Escherichia coli hemC – Porphobilinogen deaminase

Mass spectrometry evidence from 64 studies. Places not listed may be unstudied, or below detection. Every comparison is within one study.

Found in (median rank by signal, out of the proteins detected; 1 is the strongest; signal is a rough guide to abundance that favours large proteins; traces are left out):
- cultured cells (Escherichia coli with Escherichia virus T7) — rank 740 of 2700 (1 study)
- cultured cells (Escherichia coli with Escherichia phage hildybeyeler) — rank 750 of 2400 (1 study)
- cultured cells — rank 700 of 1800 (55 studies, middle half 620 to 860)
- adhered cells — rank 540 of 950 (1 study)
- cultured cells (Escherichia coli with Piromyces finnis) — rank 700 of 1600 (1 study)
- biofilm — rank 1100 of 2100 (2 studies, 940 to 1200)
- cultured cells (Escherichia coli with Eggerthella lenta) — rank 870 of 1300 (1 study)
- biofilm (Proteus mirabilis with Escherichia coli) — rank 1900 of 5300 (1 study)
- biofilm (Proteus mirabilis with Escherichia coli with Enterococcus faecalis) — rank 2100 of 5700 (1 study)

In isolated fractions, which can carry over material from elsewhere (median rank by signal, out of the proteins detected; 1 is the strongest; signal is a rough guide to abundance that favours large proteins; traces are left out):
- cultured cells, cell surface — rank 150 of 700 (1 study)

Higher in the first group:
- Escherichia coli K-12 cells growing in LB | 90 min outgrowth vs stationary phase (0 min) | 1.5x (n=2)
- Escherichia coli K-12 MG1655 cultures | 5x rnpA49 amplification vs rnpA49 parent, both at 30 C | 1.5x (n=2)
- Escherichia coli K-12 MG1655 cultures | 5x rnpA49 amplification vs rnpA49 parent, both at 40 C | 1.4x (n=2)

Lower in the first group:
- Escherichia coli W3110 Δrha cells carrying a rhamnose-inducible expression vector, grown in LB | periplasmic hGH production (OmpA signal peptide) vs empty vector | 3.5x (n=3)